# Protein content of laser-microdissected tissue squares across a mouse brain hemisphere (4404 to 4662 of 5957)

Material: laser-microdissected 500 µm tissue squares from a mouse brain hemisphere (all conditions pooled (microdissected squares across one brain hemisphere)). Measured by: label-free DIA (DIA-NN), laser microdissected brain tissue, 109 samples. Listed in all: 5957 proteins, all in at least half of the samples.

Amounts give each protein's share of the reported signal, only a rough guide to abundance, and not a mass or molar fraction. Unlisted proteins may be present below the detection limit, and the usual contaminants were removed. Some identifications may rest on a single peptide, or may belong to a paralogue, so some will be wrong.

Rank	Gene	Accession	Protein	Share (ppm)	Seen in
4404	Unc5b	Q8K1S3	Netrin receptor UNC5B	18	61/109
4405	Tbc1d23	A0A2I3BRD1	TBC1 domain family member 23	18	77/109
4406	Prpf38b	Q80SY5	Pre-mRNA-splicing factor 38B	18	83/109
4407	Parvb	Q9ES46	Beta-parvin	18	107/109
4408	Ylpm1	D3YWX2	YLP motif-containing protein 1	18	94/109
4409	Gfm2	Q8R2Q4	Ribosome-releasing factor 2, mitochondrial	18	95/109
4410	Ogfrl1	Q8VE52	Opioid growth factor receptor-like protein 1	18	91/109
4411	Nup188	Q6ZQH8	Nucleoporin NUP188	18	104/109
4412	Noct	O35710	Nocturnin	18	73/109
4413	Ccdc93	Q7TQK5	Coiled-coil domain-containing protein 93	18	91/109
4414	Dhdds	Q99KU1	Dehydrodolichyl diphosphate synthase complex subunit Dhdds	18	82/109
4415	Snx20	Q9D2Y5	Sorting nexin-20	18	69/109
4416	Gpam	Q61586	Glycerol-3-phosphate acyltransferase 1, mitochondrial	18	103/109
4417	Cdc42ep2	Q8JZX9	Cdc42 effector protein 2	18	59/109
4418	Wdfy2	Q8BUB4	WD repeat and FYVE domain-containing protein 2	18	81/109
4419	Thsd7a	Q69ZU6	Thrombospondin type-1 domain-containing protein 7A	18	75/109
4420	Inpp5b	Q8K337	Type II inositol 1,4,5-trisphosphate 5-phosphatase	18	97/109
4421	Cyp20a1	Q8BKE6	Cytochrome P450 20A1	18	78/109
4422	Mon1b	Q8BMQ8	Vacuolar fusion protein MON1 homolog B	18	105/109
4423	Q5EBG8	Q5EBG8	Uncharacterized protein C1orf50 homolog	18	98/109
4424	Kyat1	Q8BTY1	Kynurenine--oxoglutarate transaminase 1	18	87/109
4425	Dtd2	Q8BHA3	D-aminoacyl-tRNA deacylase 2	18	87/109
4426	Phospho1	Q8R2H9	Phosphoethanolamine/phosphocholine phosphatase	17	94/109
4427	Mllt11	P97783	Protein AF1q	17	93/109
4428	Tspan33	Q8R3S2	Tetraspanin-33	17	57/109
4429	Hsd17b7	O88736	3-keto-steroid reductase/17-beta-hydroxysteroid dehydrogenase 7	17	94/109
4430	Enpp1	P06802	Ectonucleotide pyrophosphatase/phosphodiesterase family member 1	17	102/109
4431	Dnajc28	Q8VCE1	DnaJ homolog subfamily C member 28	17	106/109
4432	Hecw1	Q8K4P8	E3 ubiquitin-protein ligase HECW1	17	94/109
4433	Lrrc75a	Q7TSF4	Leucine-rich repeat-containing protein 75A	17	95/109
4434	Smg9	Q9DB90	Nonsense-mediated mRNA decay factor SMG9	17	95/109
4435	Fam131b	E9Q8P8	Protein FAM131B	17	67/109
4436	Atg4c	Q811C2	Cysteine protease ATG4C	17	101/109
4437	Kpna1	Q60960	Importin subunit alpha-5	17	71/109
4438	Eif4e2	Q8BMB3	Eukaryotic translation initiation factor 4E type 2	17	67/109
4439	Syt13	Q9EQT6	Synaptotagmin-13	17	87/109
4440	Efnb2	P52800	Ephrin-B2	17	75/109
4441	Itga1	Q3V3R4	Integrin alpha-1	17	96/109
4442	Tm9sf3	Q9ET30	Transmembrane 9 superfamily member 3	17	82/109
4443	Mon1a	Q6PDG8	Vacuolar fusion protein MON1 homolog A	17	84/109
4444	Grip2	E0CXS4	Glutamate receptor-interacting protein 2	17	71/109
4445	Retreg1	Q8VE91	Reticulophagy regulator 1	17	71/109
4446	Ggt1	Q60928	Glutathione hydrolase 1 proenzyme	17	62/109
4447	Btaf1	E9QAE3	B-TFIID TATA-box-binding protein-associated factor 1	17	99/109
4448	Mrps21	P58059	Small ribosomal subunit protein bS21m	17	69/109
4449	Csmd1	Q923L3	CUB and sushi domain-containing protein 1	17	100/109
4450	Pld1	Q9Z280	Phospholipase D1	17	82/109
4451	Sgtb	Q8VD33	Small glutamine-rich tetratricopeptide repeat-containing protein beta	17	62/109
4452	Fen1	Q91Z50	Flap endonuclease 1	17	104/109
4453	Dop1a	Q8BL99	Protein DOP1A	17	99/109
4454	Bmpr1a	P36895	Bone morphogenetic protein receptor type-1A	17	89/109
4455	Hebp1	Q9R257	Heme-binding protein 1	17	107/109
4456	Tenm2	Q9WTS5	Teneurin-2	17	97/109
4457	Rictor	Q6QI06	Rapamycin-insensitive companion of mTOR	17	107/109
4458	Ift22	Q9DAI2	Intraflagellar transport protein 22 homolog	17	70/109
4459	Mctp1	E9PV86	Multiple C2 and transmembrane domain-containing protein 1	17	91/109
4460	Adprs	Q8CG72	ADP-ribosylhydrolase ARH3	17	69/109
4461	Atg101	Q9D8Z6	Autophagy-related protein 101	17	101/109
4462	Scly	Q9JLI6	Selenocysteine lyase	17	91/109
4463	Esam	Q925F2	Endothelial cell-selective adhesion molecule	17	76/109
4464	Lpcat2	Q8BYI6	Lysophosphatidylcholine acyltransferase 2	17	72/109
4465	Yod1	Q8CB27	Ubiquitin thioesterase OTU1	17	107/109
4466	Atp6v0a2	P15920	V-type proton ATPase 116 kDa subunit a 2	17	82/109
4467	Q8WUR0	Q8WUR0	Protein C19orf12 homolog	17	86/109
4468	Mocs2	Q9Z223	Molybdopterin synthase catalytic subunit	17	89/109
4469	Glmn	Q8BZM1	Glomulin	17	106/109
4470	Get1	Q8K0D7	Guided entry of tail-anchored proteins factor 1	17	73/109
4471	Ddx47	Q9CWX9	Probable ATP-dependent RNA helicase DDX47	17	85/109
4472	Cdv3	Q4VAA2	Protein CDV3	17	57/109
4473	Wrnip1	Q91XU0	ATPase WRNIP1	17	72/109
4474	Nup37	Q9CWU9	Nucleoporin Nup37	17	85/109
4475	Iws1	Q8C1D8	Protein IWS1 homolog	17	87/109
4476	Inpp4b	Q6P1Y8	Type II inositol 3,4-bisphosphate 4-phosphatase	17	90/109
4477	Tp53rkb	Q99PW4	EKC/KEOPS complex subunit Tp53rkb	17	69/109
4478	Serpina3n	Q91WP6	Serine protease inhibitor A3N	17	91/109
4479	Mrpl52	Q9D0Y8	Large ribosomal subunit protein mL52	17	101/109
4480	Arhgef10	Q8C033	Rho guanine nucleotide exchange factor 10	17	102/109
4481	Anks1a	P59672	Ankyrin repeat and SAM domain-containing protein 1A	17	91/109
4482	Rbm12	Q8R4X3	RNA-binding protein 12	17	73/109
4483	Maea	Q4VC33	E3 ubiquitin-protein transferase MAEA	17	74/109
4484	Arap2	Q8BZ05	Arf-GAP with Rho-GAP domain, ANK repeat and PH domain-containing protein 2	17	103/109
4485	Lemd3	Q9WU40	Inner nuclear membrane protein Man1	17	93/109
4486	Ankrd50	F7BE84	Ankyrin repeat domain 50	17	106/109
4487	Rab3ip	Q68EF0	Rab-3A-interacting protein	17	73/109
4488	Kbtbd2	G3X9X1	Kelch repeat and BTB domain-containing protein 2	17	88/109
4489	Cpped1	Q8BFS6	Serine/threonine-protein phosphatase CPPED1	17	75/109
4490	Mto1	Q923Z3	5-taurinomethyluridine-[tRNA] synthase subunit MTO1, mitochondrial	17	108/109
4491	Gcsh	Q91WK5	Glycine cleavage system H protein, mitochondrial	17	71/109
4492	C1qtnf4	Q8R066	Complement C1q tumor necrosis factor-related protein 4	17	77/109
4493	Ptdss2	Q9Z1X2	Phosphatidylserine synthase 2	17	59/109
4494	Edc3	Q8K2D3	Enhancer of mRNA-decapping protein 3	17	99/109
4495	Cops7b	Q8BV13	COP9 signalosome complex subunit 7b	17	84/109
4496	Coch	Q62507	Cochlin	17	85/109
4497	Dipk1b	Q99ML4	Divergent protein kinase domain 1B	17	93/109
4498	Enpp2	Q9R1E6	Autotaxin	17	80/109
4499	Rps6ka3	P18654	Ribosomal protein S6 kinase alpha-3	17	86/109
4500	Slirp	Q9D8T7	SRA stem-loop-interacting RNA-binding protein, mitochondrial	17	60/109
4501	Fam131a	Q8BWU3	Protein FAM131A	17	73/109
4502	Jagn1	Q5XKN4	Protein jagunal homolog 1	17	74/109
4503	Urgcp	Q5NCI0	Up-regulator of cell proliferation	17	91/109
4504	Lipe	P54310	Hormone-sensitive lipase	17	104/109
4505	Ift140	E9PY46	Intraflagellar transport protein 140 homolog	17	97/109
4506	Akap1	O08715	A-kinase anchor protein 1, mitochondrial	17	104/109
4507	Hmgb3	O54879	High mobility group protein B3	17	60/109
4508	Ica1	P97411	Islet cell autoantigen 1	17	69/109
4509	Mindy2	Q6PDI6	Ubiquitin carboxyl-terminal hydrolase MINDY-2	17	89/109
4510	Znf598	Q80YR4	E3 ubiquitin-protein ligase ZNF598	17	101/109
4511	Mrpl4	Q9DCU6	Large ribosomal subunit protein uL4m	17	79/109
4512	Unc45a	Q99KD5	Protein unc-45 homolog A	17	96/109
4513	Mrps10	Q80ZK0	Small ribosomal subunit protein uS10m	16	58/109
4514	Map4k3	Q99JP0	Mitogen-activated protein kinase kinase kinase kinase 3	16	73/109
4515	Syt6	Q9R0N8	Synaptotagmin-6	16	79/109
4516	Entpd3	Q8BFW6	Ectonucleoside triphosphate diphosphohydrolase 3	16	71/109
4517	Thoc6	Q5U4D9	THO complex subunit 6 homolog	16	98/109
4518	Lamb1	P02469	Laminin subunit beta-1	16	105/109
4519	Olfml3	Q8BK62	Olfactomedin-like protein 3	16	63/109
4520	Mrpl44	Q9CY73	Large ribosomal subunit protein mL44	16	102/109
4521	Grcc10	O35127	Protein C10	16	91/109
4522	Exosc7	Q9D0M0	Exosome complex exonuclease RRP42	16	81/109
4523	Uqcr11	Q9CPX8	Cytochrome b-c1 complex subunit 10	16	76/109
4524	Frmpd3	A0A140LIW3	FERM and PDZ domain-containing 3	16	91/109
4525	Cars2	Q8BYM8	Probable cysteine--tRNA ligase, mitochondrial	16	106/109
4526	Polr2h	Q923G2	DNA-directed RNA polymerases I, II, and III subunit RPABC3	16	76/109
4527	Bcl2	P10417	Apoptosis regulator Bcl-2	16	91/109
4528	Otud6b	Q8K2H2	Deubiquitinase OTUD6B	16	95/109
4529	Nup153	E9Q3G8	Nuclear pore complex protein Nup153	16	83/109
4530	Mta3	Q924K8	Metastasis-associated protein MTA3	16	84/109
4531	Zbtb20	Q8K0L9	Zinc finger and BTB domain-containing protein 20	16	93/109
4532	Neto1	Q8R4I7	Neuropilin and tolloid-like protein 1	16	71/109
4533	Serpina3k	P07759	Serine protease inhibitor A3K	16	82/109
4534	Myo1e	E9Q634	Unconventional myosin-Ie	16	77/109
4535	Grik3	B1AS29	Glutamate receptor ionotropic, kainate 3	16	96/109
4536	Cdc73	Q8JZM7	Parafibromin	16	93/109
4537	Paxbp1	P58501	PAX3- and PAX7-binding protein 1	16	93/109
4538	Pds5b	Q4VA53	Sister chromatid cohesion protein PDS5 homolog B	16	94/109
4539	Nras	P08556	GTPase NRas	16	58/109
4540	Sh3bp1	P55194	SH3 domain-binding protein 1	16	98/109
4541	Cstb	Q62426	Cystatin-B	16	65/109
4542	Pgm2	Q7TSV4	Phosphopentomutase	16	66/109
4543	Fads1	Q920L1	Acyl-CoA (8-3)-desaturase	16	81/109
4544	Inppl1	Q6P549	Phosphatidylinositol 3,4,5-trisphosphate 5-phosphatase 2	16	88/109
4545	Stmn2	P55821	Stathmin-2	16	75/109
4546	Pcsk1	P63239	Neuroendocrine convertase 1	16	88/109
4547	Cdh6	P97326	Cadherin-6	16	98/109
4548	Lyn	P25911	Tyrosine-protein kinase Lyn	16	84/109
4549	Cog1	Q9Z160	Conserved oligomeric Golgi complex subunit 1	16	105/109
4550	Sbds	P70122	Ribosome maturation protein SBDS	16	61/109
4551	Prrc2c	Q3TLH4	Protein PRRC2C	16	66/109
4552	Thoc2	B1AZI6	THO complex subunit 2	16	104/109
4553	Ikbkg	O88522	NF-kappa-B essential modulator	16	69/109
4554	Fmo1	P50285	Flavin-containing monooxygenase 1	16	92/109
4555	Fhip2a	Q8CDM8	FHF complex subunit HOOK interacting protein 2A	16	97/109
4556	Rabep2	Q91WG2	Rab GTPase-binding effector protein 2	16	61/109
4557	Nudt19	P11930	Acyl-coenzyme A diphosphatase NUDT19	16	100/109
4558	Ptprg	Q05909	Receptor-type tyrosine-protein phosphatase gamma	16	80/109
4559	Lclat1	Q3UN02	Lysocardiolipin acyltransferase 1	16	63/109
4560	Fam136a	Q9CR98	Protein FAM136A	16	61/109
4561	Nckap1l	Q8K1X4	Nck-associated protein 1-like	16	80/109
4562	Ap5z1	Q3U829	AP-5 complex subunit zeta-1	16	89/109
4563	P33monox	Q9DBN4	Putative monooxygenase p33MONOX	16	79/109
4564	Rpl30	P62889	Large ribosomal subunit protein eL30	16	63/109
4565	Slc36a1	Q8K4D3	Proton-coupled amino acid transporter 1	16	102/109
4566	Ago3	Q8CJF9	Protein argonaute-3	16	85/109
4567	Srsf4	Q8VE97	Serine/arginine-rich splicing factor 4	16	72/109
4568	Exosc2	Q8VBV3	Exosome complex component RRP4	16	105/109
4569	Lmo7	E9PYI7	LIM domain only 7	16	73/109
4570	Hdac4	Q6NZM9	Histone deacetylase 4	16	70/109
4571	Yy1	Q00899	Transcriptional repressor protein YY1	16	76/109
4572	Tmed4	Q8R1V4	Transmembrane emp24 domain-containing protein 4	16	65/109
4573	Atrn	Q9WU60	Attractin	16	86/109
4574	Abl2	Q4JIM5	Tyrosine-protein kinase ABL2	16	77/109
4575	Unc119b	Q8C4B4	Protein unc-119 homolog B	16	67/109
4576	B3galt6	Q91Z92	Beta-1,3-galactosyltransferase 6	16	100/109
4577	Mtrex	Q9CZU3	Exosome RNA helicase MTR4	16	102/109
4578	Evl	P70429	Ena/VASP-like protein	16	60/109
4579	Mesd	Q9ERE7	LRP chaperone MESD	16	59/109
4580	Arfrp1	Q8BXL7	ADP-ribosylation factor-related protein 1	16	105/109
4581	Dnajc27	Q8CFP6	DnaJ homolog subfamily C member 27	16	90/109
4582	Ssh2	Q5SW75	Protein phosphatase Slingshot homolog 2	16	98/109
4583	Dym	Q8CHY3	Dymeclin	16	93/109
4584	Gpt2	Q8BGT5	Alanine aminotransferase 2	16	65/109
4585	Rae1	Q8C570	mRNA export factor	16	74/109
4586	Herc2	Q4U2R1	E3 ubiquitin-protein ligase HERC2	16	98/109
4587	Nat8l	Q3UGX3	N-acetylaspartate synthetase	16	68/109
4588	Mkln1	O89050	Muskelin	16	96/109
4589	Sin3a	Q60520	Paired amphipathic helix protein Sin3a	16	99/109
4590	Cnnm3	Q32NY4	Metal transporter CNNM3	16	109/109
4591	Hikeshi	Q9DD02	Protein Hikeshi	16	63/109
4592	Plcxd2	B2RXA1	PI-PLC X domain-containing protein 2	16	73/109
4593	Tlk2	O55047	Serine/threonine-protein kinase tousled-like 2	16	89/109
4594	Plaat3	Q8R3U1	Phospholipase A and acyltransferase 3	16	81/109
4595	Wwp1	Q8BZZ3	NEDD4-like E3 ubiquitin-protein ligase WWP1	16	80/109
4596	Wdsub1	Q9D0I6	WD repeat, SAM and U-box domain-containing protein 1	16	87/109
4597	Stmn3	O70166	Stathmin-3	16	62/109
4598	Rbm17	Q8JZX4	Splicing factor 45	16	78/109
4599	Fip1l1	Q9D824	Pre-mRNA 3'-end-processing factor FIP1	16	60/109
4600	Med23	Q80YQ2	Mediator of RNA polymerase II transcription subunit 23	16	103/109
4601	Elmod2	Q8BGF6	ELMO domain-containing protein 2	16	90/109
4602	Lmbrd2	Q8C561	G-protein coupled receptor-associated protein LMBRD2	16	78/109
4603	Tpp1	O89023	Tripeptidyl-peptidase 1	16	64/109
4604	Golph3l	Q8R088	Golgi phosphoprotein 3-like	16	82/109
4605	Pcnx4	Q3UVY5	Pecanex-like protein 4	16	85/109
4606	Krit1	Q6S5J6	Krev interaction trapped protein 1	16	102/109
4607	Pex11b	Q9Z210	Peroxisomal membrane protein 11B	16	90/109
4608	Smg1	Q8BKX6	Serine/threonine-protein kinase SMG1	16	105/109
4609	Slitrk5	Q810B7	SLIT and NTRK-like protein 5	16	75/109
4610	Tpgs1	Q99MS8	Tubulin polyglutamylase complex subunit 1	16	98/109
4611	Frmd5	Q6P5H6	FERM domain-containing protein 5	16	90/109
4612	Yipf5	Q9EQQ2	Protein YIPF5	16	68/109
4613	Jph3	Q9ET77	Junctophilin-3	16	70/109
4614	Pank2	Q7M753	Pantothenate kinase 2, mitochondrial	16	97/109
4615	Grp	Q8R1I2	Gastrin-releasing peptide	16	62/109
4616	Fcgr2	P08101	Low affinity immunoglobulin gamma Fc region receptor II	16	56/109
4617	Snrk	Q8VDU5	SNF-related serine/threonine-protein kinase	16	63/109
4618	Snx7	Q9CY18	Sorting nexin-7	16	74/109
4619	Arpin	Q9D0A3	Arpin	16	59/109
4620	Enpep	P16406	Glutamyl aminopeptidase	16	87/109
4621	Ttyh2	Q3TH73	Protein tweety homolog 2	16	87/109
4622	Lrrtm3	Q8BZ81	Leucine-rich repeat transmembrane neuronal protein 3	16	81/109
4623	Q9D9H8	Q9D9H8	Mitochondrial protein C2orf69 homolog	16	78/109
4624	Gal3st3	P61315	Galactose-3-O-sulfotransferase 3	16	98/109
4625	Kcnj4	P52189	Inward rectifier potassium channel 4	16	66/109
4626	Fxr2	Q9WVR4	RNA-binding protein FXR2	16	69/109
4627	Lipt2	Q9D009	Octanoyl-[acyl-carrier-protein]:protein N-octanoyltransferase LIPT2, mitochondrial	16	106/109
4628	Macrod1	Q922B1	ADP-ribose glycohydrolase MACROD1	16	56/109
4629	Mrpl28	Q9D1B9	Large ribosomal subunit protein bL28m	16	102/109
4630	Mrps26	Q80ZS3	Small ribosomal subunit protein mS26	15	91/109
4631	Fn1	P11276	Fibronectin	15	91/109
4632	Diablo	Q9JIQ3	Diablo IAP-binding mitochondrial protein	15	96/109
4633	Dnaaf5	B9EJR8	Dynein axonemal assembly factor 5	15	80/109
4634	Itga3	Q62470	Integrin alpha-3	15	80/109
4635	Sash1	P59808	SAM and SH3 domain-containing protein 1	15	69/109
4636	Zfp180	Q6NZI9	Zinc finger protein 180	15	55/109
4637	Tle4	Q62441	Transducin-like enhancer protein 4	15	90/109
4638	Kcnb1	Q03717	Potassium voltage-gated channel subfamily B member 1	15	84/109
4639	Pcid2	Q8BFV2	PCI domain-containing protein 2	15	94/109
4640	Usp25	P57080	Ubiquitin carboxyl-terminal hydrolase 25	15	89/109
4641	P4htm	Q8BG58	Transmembrane prolyl 4-hydroxylase	15	81/109
4642	Prkg1	P0C605	cGMP-dependent protein kinase 1	15	76/109
4643	Ppp4r3a	Q6P2K6	Serine/threonine-protein phosphatase 4 regulatory subunit 3A	15	99/109
4644	Fbxo4	Q8CHQ0	F-box only protein 4	15	73/109
4645	Snrpc	Q62241	U1 small nuclear ribonucleoprotein C	15	57/109
4646	Rpl29	P47915	Large ribosomal subunit protein eL29	15	57/109
4647	Creg1	O88668	Protein CREG1	15	75/109
4648	Des	P31001	Desmin	15	78/109
4649	Rbm15	Q0VBL3	RNA-binding protein 15	15	92/109
4650	Cdc40	Q9DC48	Pre-mRNA-processing factor 17	15	81/109
4651	Fbxw11	Q5SRY7	F-box/WD repeat-containing protein 11	15	82/109
4652	Dnajc5	P60904	DnaJ homolog subfamily C member 5	15	78/109
4653	Gdap2	Q9DBL2	Ganglioside-induced differentiation-associated protein 2	15	70/109
4654	Baz1b	Q9Z277	Tyrosine-protein kinase BAZ1B	15	93/109
4655	Clec16a	Q80U30	Protein CLEC16A	15	107/109
4656	Fam98c	E9PYD1	Family with sequence similarity 98, member C	15	82/109
4657	Tnk2	O54967	Activated CDC42 kinase 1	15	89/109
4658	Rundc3b	Q6PDC0	RUN domain-containing protein 3B	15	90/109
4659	Lingo3	Q6GQU6	Leucine-rich repeat and immunoglobulin-like domain-containing nogo receptor-interacting protein 3	15	93/109
4660	Txnl4a	P83877	Thioredoxin-like protein 4A	15	85/109
4661	Dennd4c	A6H8H2	DENN domain-containing protein 4C	15	96/109
4662	Pcif1	P59114	mRNA (2'-O-methyladenosine-N(6)-)-methyltransferase	15	104/109